Title: A0A1D5P670 (Pol_alpha_B_N domain-containing protein), Gallus gallus

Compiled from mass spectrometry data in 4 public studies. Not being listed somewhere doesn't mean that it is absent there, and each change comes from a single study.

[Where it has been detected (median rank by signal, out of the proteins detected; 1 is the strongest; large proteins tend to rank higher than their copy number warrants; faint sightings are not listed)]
DT40 cells — rank 3300 of 6100 (1 study)
midbrain — rank 3200 of 5800 (1 study)
bursa of Fabricius (Gallus gallus with Reticuloendotheliosis virus) — rank 3900 of 5600 (1 study)

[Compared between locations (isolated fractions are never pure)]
migrasomes (collagen) vs cell body — Gallus gallus embryo cells — 1.8× lower (n=3)
migrasomes (trypsin) vs cell body — Gallus gallus embryo cells — 1.9× lower (n=2)